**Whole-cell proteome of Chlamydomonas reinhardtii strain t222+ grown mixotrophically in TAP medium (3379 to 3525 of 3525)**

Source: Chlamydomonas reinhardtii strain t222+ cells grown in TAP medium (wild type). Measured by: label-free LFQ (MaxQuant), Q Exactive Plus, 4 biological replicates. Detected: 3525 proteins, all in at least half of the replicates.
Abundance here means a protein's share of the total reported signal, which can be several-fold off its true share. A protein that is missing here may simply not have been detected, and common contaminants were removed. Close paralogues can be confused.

rank	gene name	protein name	share (ppm)
3379	CHLRE_12g561450v5	(1 of 1) PTHR11228//PTHR11228:SF23 - RADICAL SAM DOMAIN PROTEIN // SUBFAMILY NOT NAMED	3
3380	TUBG	Tubulin gamma chain	3
3381	CHLRE_01g047850v5	(1 of 1) 4.2.1.145 - Capreomycidine synthase	3
3382	MRPS9	Mitochondrial ribosomal protein S9___(1 of 1) PTHR21569//PTHR21569:SF1 - RIBOSOMAL PROTEIN S9 // 28S RIBOSOMAL PROTEIN S9, MITOCHONDRIAL	3
3383	CHLRE_12g502050v5	//unknown protein//	2.9
3384	HMO2	Heme oxygenase___(1 of 1) PTHR10720 - HEME OXYGENASE	2.9
3385	CHLRE_16g657150v5	N-acetyltransferase___(1 of 1) PTHR23091:SF253 - GCN5-RELATED N-ACETYLTRANSFERASE	2.9
3386	FAP42	Adenylate/guanylate kinase-like Flagellar Associated Protein 42___(1 of 1) PTHR23359//PTHR23359:SF92 - NUCLEOTIDE KINASE // SUBFAMILY NOT NAMED	2.9
3387	CHLRE_09g407900v5	Putative rRNA (guanine-N2-)-methyltransferase___(1 of 1) PTHR11061//PTHR11061:SF15 - RNA M5U METHYLTRANSFERASE FAMILY // SUBFAMILY NOT NAMED	2.9
3388	CHLRE_01g031750v5	(1 of 1) K11883 - RNA-binding protein NOB1 (NOB1)	2.9
3389	CGL13	Conserved in the Green Lineage___(1 of 2) 2.8.2.20 - Protein-tyrosine sulfotransferase / Tyrosylprotein sulfotransferase	2.9
3390	GPD3	Glycerol-3-phosphate dehydrogenase/dihydroxyacetone-3-phosphate reductase___(1 of 3) K00006 - glycerol-3-phosphate dehydrogenase (NAD+) (GPD1)	2.9
3391	CHLRE_10g448600v5	(1 of 1) PTHR20956//PTHR20956:SF0 - HEH2P // KIF1-BINDING PROTEIN	2.9
3392	CHLRE_13g587000v5	(1 of 1) K14782 - protein AATF/BFR2 (AATF, BFR2)	2.8
3393	CHLRE_09g402404v5	//unknown protein//	2.8
3394	FAP260	Membrane-associated Flagellar Associated Protein 260___(1 of 11) PF13426 - PAS domain (PAS_9)	2.8
3395	CGLD26	Conserved in the Green Lineage and Diatoms	2.8
3396	CHLRE_04g231614v5	(1 of 15) PTHR23155 - LEUCINE-RICH REPEAT-CONTAINING PROTEIN	2.8
3397	CHLRE_06g278800v5	(1 of 1) PTHR11266//PTHR11266:SF40 - PEROXISOMAL MEMBRANE PROTEIN 2, PXMP2 MPV17 // MPV17/PMP22 FAMILY PROTEIN	2.8
3398	RMR1	Putative RNA 2-O ribose methyltransferase___(1 of 1) 2.1.1.185 - 23S rRNA (guanosine(2251)-2-O)-methyltransferase	2.8
3399	CHLRE_10g441450v5	(1 of 1) K14786 - protein KRI1 (KRI1)	2.8
3400	CHLRE_11g467527v5	(1 of 1) PTHR24286//PTHR24286:SF0 - FAMILY NOT NAMED // CYTOCHROME P450 61	2.7
3401	ODC2	Ornithine decarboxylase 2___(1 of 2) 4.1.1.17 - Ornithine decarboxylase / L-ornithine carboxy-lyase	2.7
3402	KDG5	Diacylglycerol kinase___(1 of 3) PTHR12358 - SPHINGOSINE KINASE	2.7
3403	CHLRE_09g398350v5	(1 of 1) K10597 - ubiquitin conjugation factor E4 B (UBE4B, UFD2)	2.7
3404	CHLRE_17g726200v5	//unknown protein//	2.7
3405	CHLRE_13g589050v5	(1 of 2) PTHR12802:SF20 - HISTONE H2A DEUBIQUITINASE MYSM1	2.7
3406	OPR53	OctotricoPeptide Repeat Protein	2.7
3407	CHLRE_06g266900v5	(1 of 2) PF11998 - Protein of unknown function (DUF3493) (DUF3493)	2.6
3408	CHLRE_08g367350v5	SET domain-containing protein	2.6
3409	HEL39	ATP-dependent RNA helicase___(1 of 1) K12813 - pre-mRNA-splicing factor ATP-dependent RNA helicase DHX16 (DHX16)	2.6
3410	CHLRE_16g684100v5	Uncharacterized protein	2.6
3411	CHLRE_01g044750v5	//unknown protein//	2.6
3412	CHLRE_03g149150v5	//unknown protein//	2.6
3413	CHLRE_05g232751v5	(1 of 2) PTHR23518:SF2 - MULTIDRUG RESISTANCE PROTEIN MDTH	2.6
3414	CHLRE_02g104550v5	Paf1 complex subunit CDC73___(1 of 1) K15175 - parafibromin (CDC73)	2.6
3415	CHLRE_01g003550v5	(1 of 2) PTHR12231:SF112 - RHODANESE-LIKE DOMAIN-CONTAINING PROTEIN 14, CHLOROPLASTIC	2.6
3416	CHLRE_12g547800v5	3-beta hydroxysteroid dehydrogenase/isomerase domain-containing protein	2.6
3417	CHLRE_11g467702v5	(1 of 2) PF00189 - Ribosomal protein S3, C-terminal domain (Ribosomal_S3_C)	2.5
3418	ALA2	ATPase, aminophospholipid transporter___(1 of 3) K14802 - phospholipid-transporting ATPase	2.5
3419	HEL12	DEAD box ATP-dependent RNA helicase___(1 of 1) PTHR24031:SF330 - DEAD-BOX ATP-DEPENDENT RNA HELICASE 7	2.5
3420	CRD1	Magnesium-protoporphyrin IX monomethyl ester [oxidative] cyclase 1, chloroplastic	2.5
3421	XYK1	Xylulose kinase___(1 of 1) 2.7.1.17 - Xylulokinase / Xylulose kinase	2.5
3422	MRPS15	Mitochondrial ribosomal protein S15___(1 of 1) K02956 - small subunit ribosomal protein S15 (RP-S15, MRPS15, rpsO)	2.5
3423	CHLRE_13g576150v5	L-asparaginase___(1 of 1) PTHR11707//PTHR11707:SF3 - L-ASPARAGINASE // SUBFAMILY NOT NAMED	2.4
3424	CHLRE_05g234850v5	(1 of 1) K11841 - ubiquitin carboxyl-terminal hydrolase 10	2.4
3425	CHLRE_06g288850v5	//unknown protein//	2.4
3426	CHLRE_06g263150v5	PPM-type phosphatase domain-containing protein	2.4
3427	CHLRE_01g050000v5	(1 of 1) PTHR31204:SF1 - TRANSMEMBRANE PROTEIN 97	2.4
3428	TPR1	Tetratricopeptide-repeat protein protein___(1 of 1) PTHR10516:SF322 - OUTER ENVELOPE PROTEIN 61, CHLOROPLASTIC	2.4
3429	CHLRE_12g497750v5	Trehalose 6-phosphate phosphatase___(1 of 1) K01087 - trehalose 6-phosphate phosphatase (otsB)	2.4
3430	CHLRE_09g409500v5	(1 of 1) PTHR13516 - RIBONUCLEASE P SUBUNIT P25	2.4
3431	CHLRE_17g699900v5	Aldo/keto reductase___(1 of 2) PTHR11732:SF255 - ARYL-ALCOHOL DEHYDROGENASE YPL088W-RELATED	2.4
3432	CHLRE_10g437100v5	Protein HGH1 homolog	2.3
3433	CHLRE_06g273450v5	//unknown protein//	2.3
3434	CHLRE_12g497652v5	(1 of 7) PTHR10366//PTHR10366:SF411 - NAD DEPENDENT EPIMERASE/DEHYDRATASE // HIGH CHLOROPHYLL FLUORESCENCE PHENOTYPE 173 PROTEIN	2.3
3435	CHLRE_05g236150v5	Haloacid dehalogenase-like hydrolase (HAD) superfamily protein___(1 of 2) PTHR18901:SF29 - HALOACID DEHALOGENASE-LIKE HYDROLASE	2.3
3436	DIC4	Axonemal inner dynein arm I1 intermediate chain IC138___(1 of 1) PTHR12442//PTHR12442:SF12 - DYNEIN INTERMEDIATE CHAIN // WD REPEAT-CONTAINING PROTEIN 78	2.3
3437	CGL76	Conserved in the Green Lineage___(1 of 7) KOG4178 - Soluble epoxide hydrolase	2.3
3438	RFA1	Replication protein A, 70 kDa DNA-binding subunit___(1 of 1) PTHR23273:SF12 - REPLICATION PROTEIN A 70 KDA DNA-BINDING SUBUNIT C-RELATED	2.3
3439	CPLD16	Putative RNA methyl transferase___(1 of 1) PTHR11061//PTHR11061:SF12 - RNA M5U METHYLTRANSFERASE FAMILY // RNA BINDING PROTEIN-RELATED	2.3
3440	CHLRE_01g048100v5	//unknown protein//	2.3
3441	GUM1	Putative guanidinoacetate N-methyltransferase___(1 of 1) 2.1.1.2 - Guanidinoacetate N-methyltransferase	2.3
3442	CHLRE_13g582350v5	(1 of 1) K12164 - ubiquitin-like modifier-activating enzyme 5 (UBA5, UBE1DC1)	2.3
3443	CHLRE_01g000600v5	Predicted WD-4 repeat family protein / notchless protein, putative___(1 of 1) K14855 - ribosome assembly protein 4 (RSA4, NLE1)	2.2
3444	CHLRE_12g527500v5	(1 of 1) K04508 - transducin (beta)-like 1 (TBL1)	2.2
3445	PLS1	Phospholipid scramblase___(1 of 1) PTHR23248//PTHR23248:SF9 - PHOSPHOLIPID SCRAMBLASE-RELATED // GH10494P-RELATED	2.2
3446	CHLRE_03g146047v5	(1 of 6) 3.1.1.1 - Carboxylesterase / Procaine esterase	2.2
3447	PRP17	Nuclear pre-mRNA splicing factor, component of the spliceosome___(1 of 1) K12816 - pre-mRNA-processing factor 17 (CDC40, PRP17)	2.2
3448	CHLRE_07g326200v5	//unknown protein//	2.2
3449	CHLRE_01g030450v5	(1 of 4) KOG1872 - Ubiquitin-specific protease	2.2
3450	CHLRE_01g011400v5	//unknown protein//	2.2
3451	PAP5	Class-I RNA nucleotidyl transferase___(1 of 1) PTHR12271//PTHR12271:SF58 - POLY A POLYMERASE CID PAP -RELATED // EXPRESSED PROTEIN	2.2
3452	CHLRE_08g383050v5	(1 of 1) K13706 - abhydrolase domain-containing protein 14 (ABHD14)	2.2
3453	CHLRE_07g348700v5	(1 of 1) PTHR13361:SF1 - WW DOMAIN-BINDING PROTEIN 11	2.2
3454	CHLRE_16g677900v5	//unknown protein//	2.2
3455	CHLRE_01g007950v5	Cytochrome P450	2.2
3456	WNK2	WNK protein kinase___(1 of 4) K08867 - WNK lysine deficient protein kinase	2
3457	CHLRE_03g205809v5	(1 of 2) PTHR10133:SF27 - MITOCHONDRIAL DNA POLYMERASE A	2
3458	CHLRE_16g689311v5	//unknown protein//	2
3459	MRPS17	Mitochondrial ribosomal protein S17___(1 of 3) PTHR10744 - 40S RIBOSOMAL PROTEIN S11 FAMILY MEMBER	2
3460	CHLRE_07g320950v5	(1 of 2) PTHR12321//PTHR12321:SF55 - CPG BINDING PROTEIN // PHD FINGER PROTEIN ALFIN-LIKE 4	2
3461	CHLRE_06g278261v5	(1 of 1) PTHR13774:SF17 - PHENAZINE BIOSYNTHESIS-LIKE DOMAIN-CONTAINING PROTEIN	2
3462	CHLRE_17g696550v5	//unknown protein//	2
3463	DII3	Subunit of axonemal inner dynein d with TPR domains___(1 of 1) PTHR10098:SF120 - TETRATRICOPEPTIDE REPEAT PROTEIN 29	2
3464	CHLRE_16g666200v5	MUT9 related kinase, serine/threonine protein kinase___(1 of 2) PTHR11909:SF146 - CASEIN KINASE-LIKE PROTEIN	1.9
3465	FAP201	Leucine Rich Repeat Flagellar Associated Protein 201	1.9
3466	CHLRE_10g464050v5	//unknown protein//	1.9
3467	CHLRE_13g573150v5	Purine 5-nucleotidase___(1 of 1) PTHR12103//PTHR12103:SF15 - CYTOSOLIC PURINE 5-NUCLEOTIDASE-RELATED // PROTEIN Y71H10B.1, ISOFORM C	1.9
3468	CHLRE_09g395028v5	(1 of 2) PF02470 - MlaD protein (MlaD)	1.9
3469	CHLRE_12g503400v5	Pre-mRNA splicing factor, SR-related protein___(1 of 1) K12849 - pre-mRNA-splicing factor 38A (PRPF38A)	1.8
3470	FAP157	Flagellar Associated Protein 157	1.8
3471	CPL4	hypothetical protein___(1 of 1) K17408 - small subunit ribosomal protein S29 (DAP3, MRPS29)	1.8
3472	CHLRE_03g144444v5	//unknown protein//	1.8
3473	CHLRE_06g300650v5	(1 of 1) PTHR21373 - GLUCOSE REPRESSIBLE PROTEIN MAK10	1.8
3474	CHLRE_06g278196v5	(1 of 3) PF01575 - MaoC like domain (MaoC_dehydratas)	1.7
3475	CHLRE_03g152450v5	(1 of 1) PTHR23308//PTHR23308:SF2 - NUCLEAR INHIBITOR OF PROTEIN PHOSPHATASE-1 // KANADAPTIN	1.7
3476	CHLRE_12g510150v5	(1 of 15) PTHR22844 - F-BOX AND WD40 DOMAIN PROTEIN	1.7
3477	CHLRE_03g210961v5	(1 of 1) PTHR10174:SF127 - PHOSPHATIDYLINOSITOL TRANSFER PROTEIN PDR16-RELATED	1.7
3478	FKB21	peptidyl-prolyl cis-trans isomerase, FKBP-type___(1 of 1) KOG0552 - FKBP-type peptidyl-prolyl cis-trans isomerase	1.7
3479	CHLRE_06g258100v5	(1 of 1) PTHR12436//PTHR12436:SF4 - 80 KDA MCM3-ASSOCIATED PROTEIN // LEUKOCYTE RECEPTOR CLUSTER MEMBER 8	1.7
3480	PHC54	Pherophorin-chlamydomonas homolog 54___(1 of 70) PF12499 - Pherophorin (DUF3707)	1.7
3481	SYP4	Trans-Golgi network Qa-SNARE protein___(1 of 1) K08489 - syntaxin 16 (STX16)	1.7
3482	KIN1-1	Kinesin motor protein___(1 of 32) 3.6.4.4 - Plus-end-directed kinesin ATPase / Kinesin	1.7
3483	CHLRE_02g078885v5	Importin N-terminal domain-containing protein	1.6
3484	CHLRE_06g277050v5	(1 of 1) K14856 - protein SDA1 (SDA1, SDAD1)	1.6
3485	CHLRE_16g680600v5	//unknown protein//	1.6
3486	CHLRE_08g378200v5	NAD(P)H-hydrate epimerase	1.6
3487	FAP77	Flagellar Associated Protein 77___(1 of 1) PTHR28617:SF1 - 1700101E01RIK PROTEIN	1.6
3488	TPR4	Tetratricopeptide-repeat protein protein___(1 of 1) PTHR23083//PTHR23083:SF443 - TETRATRICOPEPTIDE REPEAT PROTEIN, TPR // SUBFAMILY NOT NAMED	1.5
3489	CHLRE_16g680588v5	//unknown protein//	1.5
3490	CHLRE_12g547150v5	(1 of 1) 3.5.3.18 - Dimethylargininase / N(G),N(G)-dimethylarginine dimethylaminohydrolase	1.5
3491	CHLRE_05g232950v5	(1 of 1) K13110 - microfibrillar-associated protein 1 (MFAP1)	1.5
3492	CHLRE_09g393050v5	Protein-/Histone-arginine N-methyltransferase___(1 of 3) 2.1.1.126	1.4
3493	CHLRE_06g254350v5	(1 of 2) PTHR12668//PTHR12668:SF5 - TRANSMEMBRANE PROTEIN 14, 15 // UPF0136 MEMBRANE PROTEIN YJR085C	1.4
3494	ERO1	Endoplasmic reticulum oxidoreductin___(1 of 1) K10950 - ERO1-like protein alpha (ERO1L)	1.4
3495	SS4	Soluble starch synthase___(1 of 2) PTHR12526:SF304 - STARCH SYNTHASE 4, CHLOROPLASTIC/AMYLOPLASTIC-RELATED	1.4
3496	OTU6	OTU-like cysteine protease___(1 of 2) K13719 - ubiquitin thioesterase OTU1 (OTU1, YOD1)	1.4
3497	CHLRE_14g623900v5	//unknown protein//	1.4
3498	DYX1C1	dynein assembly factor___(1 of 1) PTHR22904//PTHR22904:SF10 - TPR REPEAT CONTAINING PROTEIN // SUBFAMILY NOT NAMED	1.4
3499	CHLRE_12g532000v5	(1 of 3) PF04359 - Protein of unknown function (DUF493) (DUF493)	1.4
3500	CHLRE_06g301850v5	Uncharacterized protein	1.4
3501	CHLRE_03g180151v5	(1 of 9) PTHR23315 - BETA CATENIN-RELATED ARMADILLO REPEAT-CONTAINING	1.3
3502	AXL6	Arabinose chain extension enzyme like protein 6___(1 of 1) 2.4.1.37 - Fucosylgalactoside 3-alpha-galactosyltransferase / galactosyltransferase	1.3
3503	CHLRE_09g396624v5	RING-type domain-containing protein	1.3
3504	GTR4	Dolichol-phosphate glycosyltransferase___(1 of 1) 2.4.1.117 - Dolichyl-phosphate beta-glucosyltransferase	1.3
3505	CHLRE_09g414800v5	Serine carboxypeptidase___(1 of 1) K16297 - serine carboxypeptidase-like clade II	1.3
3506	CHLRE_02g092650v5	//unknown protein//	1.3
3507	CHLRE_13g570400v5	ARMET C-terminal domain-containing protein	1.2
3508	CHLRE_07g331000v5	(1 of 1) PTHR13266 - PROTEASOME INHIBITOR	1.2
3509	CFAP298	Dynein assembly factor___(1 of 1) PTHR13238 - PROTEIN C21ORF59	1.2
3510	CHLRE_03g200000v5	(1 of 2) PTHR10183//PTHR10183:SF323 - CALPAIN // SUBFAMILY NOT NAMED	1.2
3511	CHLRE_04g214097v5	(1 of 1) PTHR21419//PTHR21419:SF23 - FAMILY NOT NAMED // DEFECTIVE IN EXINE FORMATION PROTEIN DEX1	1.2
3512	CBA1	Cobalamin 5-phosphate synthase___(1 of 1) 2.7.8.26 - Adenosylcobinamide-GDP ribazoletransferase / Cobalamin-5-phosphate synthase	1.2
3513	CHLRE_08g364862v5	(1 of 1) PF07714//PF13185 - Protein tyrosine kinase (Pkinase_Tyr) // GAF domain (GAF_2)	1.2
3514	CHLRE_17g738850v5	//unknown protein//	1.1
3515	CHLRE_02g106200v5	Sugar phosphate transporter domain-containing protein	1.1
3516	PGM13	Phosphoglycerate mutase___(1 of 2) PTHR23029:SF12 - PHOSPHOMUTASE PMU1-RELATED	1.1
3517	CHLRE_14g630883v5	(1 of 2) K03921 - acyl- (DESA1)	1
3518	CHLRE_12g541850v5	(1 of 1) 3.6.1.7 - Acylphosphatase / Acylphosphate phosphohydrolase	0.99
3519	CHLRE_03g183250v5	//unknown protein//	0.99
3520	CHLRE_16g663150v5	(1 of 7) 2.8.1.1 - Thiosulfate sulfurtransferase / Thiosulfate thiotransferase	0.89
3521	CHLRE_12g492200v5	(1 of 1) PTHR12628 - POLYCOMB-LIKE TRANSCRIPTION FACTOR	0.85
3522	ITPK1	Inositol 1,3,4-trisphosphate 5/6-kinase___(1 of 1) 2.7.1.134 - Inositol-tetrakisphosphate 1-kinase / Inositol-trisphosphate 6-kinase	0.83
3523	CHLRE_16g679164v5	(1 of 1) K15433 - RLL motif containing protein 1 (CGI99, CLE7, RLLM1)	0.81
3524	FAP238	Flagellar Associated Protein 238	0.8
3525	CHLRE_09g394954v5	(1 of 1) K03975 - membrane-associated protein (dedA)	0.77